Positive-ion metabolites in cecal contents of BALB/c mice colonized with a 14-member human gut microbiota, fiber-free diet

Germ-free BALB/c mice were colonized with a defined community of 14 human gut bacterial strains and fed a fiber-free diet for 40 days. Cecal contents were then freeze-dried and extracted for capillary electrophoresis–mass spectrometry of cationic metabolites. Without dietary fiber, such communities tend to rely more on host mucus and on dietary protein.

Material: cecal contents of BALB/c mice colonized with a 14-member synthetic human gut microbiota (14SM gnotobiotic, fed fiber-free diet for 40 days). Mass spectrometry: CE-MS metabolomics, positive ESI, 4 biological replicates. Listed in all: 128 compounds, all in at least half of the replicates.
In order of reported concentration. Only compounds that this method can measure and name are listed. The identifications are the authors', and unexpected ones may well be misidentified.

1. Urea
2. Proline
3. Choline
4. Taurine
5. Alanine
6. Lysine
7. Glycine
8. Glutamic acid
9. Creatine
10. Valine
11. Ornithine
12. Leucine
13. Allantoin
14. Cadaverine
15. Aspartic acid
16. Isoleucine
17. Serine
18. Tyrosine
19. Citrulline
20. Methionine
21. Phenylalanine
22. Arginine
23. Thymine
24. Inosine
25. Glutamine
26. Threonine
27. Uridine
28. 5-Aminopentanoic acid
29. Betaine
30. Indole-3-acetaldehyde
31. Creatinine
32. Histidine
33. Glu-Glu
34. N-Acetylglucosylamine
35. Thymidine
36. Ala-Ala
37. Tryptophan
38. N-Acetylglucosamine
39. Methionine sulfoxide
40. NMN
41. 6-Aminohexanoic acid
42. Guanosine
43. Carnitine
44. Argininosuccinic acid
45. Spermidine
46. Uracil
47. 3-Amino-1,2-propanediol
48. GABA
49. Cystine
50. N-Acetylvaline
51. O-Succinylhomoserine
52. Glycerophosphocholine
53. Cytidine
54. Hypoxanthine
55. Putrescine
56. Nicotinamide
57. beta-Alanine
58. gamma-Butyrobetaine
59. 1-Amino-2-propanol
60. Pipecolic acid
61. Gly-Leu
62. N1-Acetylspermidine
63. Phosphorylcholine
64. N-Acetylputrescine
65. ADMA
66. S-Adenosylmethionine
67. 5-Oxoproline
68. Betaine aldehyde: seen in 3 of 4
69. N-Acetylornithine
70. Dihydrobiopterin
71. N6,N6,N6-Trimethyllysine
72. Indole-3-ethanol
73. Urocanic acid
74. Glucosamine
75. Homoserine
76. Indole-3-acetic acid
77. 1-Methylnicotinamide
78. Guanidinosuccinic acid
79. 4-Guanidinobutanoic acid
80. Guanine
81. 5'-Methylthioadenosine
82. Deoxyguanosine: seen in 3 of 4
83. 7-Methylguanine
84. N8-Acetylspermidine
85. Gly-Gly
86. Ophthalmic acid
87. CAR 2:0
88. Serotonin
89. Trimethylamine
90. alpha-Methylserine
91. Adenine
92. Acetylcholine
93. Adenosine
94. 2-Aminoadipic acid
95. Guanidoacetic acid
96. N6-Acetyllysine
97. Imidazoleacetic acid
98. Sarcosine
99. SDMA
100. Mannosamine: seen in 3 of 4
101. Lysinamide
102. 5-Hydroxylysine
103. 5-Aminolevulinic acid
104. 1-Methyladenosine: seen in 3 of 4
105. Dimethylglycine
106. Pyridoxal
107. Saccharopine: seen in 2 of 4
108. N-Methylalanine
109. S-Adenosylhomocysteine
110. Xanthosine
111. 2-Guanidinobenzimidazole
112. N-Acetylhistidine
113. Thiamine monophosphate: seen in 3 of 4
114. 4-Hydroxymethylimidazole: seen in 3 of 4
115. N1,N8-Diacetylspermidine
116. Pyridoxamine
117. 3-Methylhistidine
118. Cytosine: seen in 3 of 4
119. Thiamine
120. N1,N12-Diacetylspermine
121. Anserine
122. Histamine
123. Agmatine
124. 4-Methyl-5-thiazoleethanol: seen in 3 of 4
125. Histidinol: seen in 3 of 4
126. N-Acetylhistamine
127. Spermine
128. 1-Methylhistamine

Urea and proline dominate, with choline and taurine next. Bacterial products of amino acid metabolism such as ornithine, citrulline and cadaverine rank among the more abundant compounds.